## Protein kinase domain-containing protein (LOC107050551) in Gallus gallus

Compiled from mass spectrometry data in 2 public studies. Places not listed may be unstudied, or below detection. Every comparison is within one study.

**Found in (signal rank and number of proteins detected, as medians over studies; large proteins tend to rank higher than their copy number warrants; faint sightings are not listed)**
chondrogenic micromass culture; rank 4100 of 5900 (1 study)

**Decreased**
chondrogenic micromass cultures from chicken embryonic limb bud chondroprogenitor cells; day 6 vs day 1 of chondrogenic culture: 3-fold (n=3)

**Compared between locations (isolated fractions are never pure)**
Gallus gallus embryo cells; migrasomes (collagen) vs cell body: 1.6-fold lower (n=3)
Gallus gallus embryo cells; migrasomes (trypsin) vs cell body: 1.7-fold lower (n=2)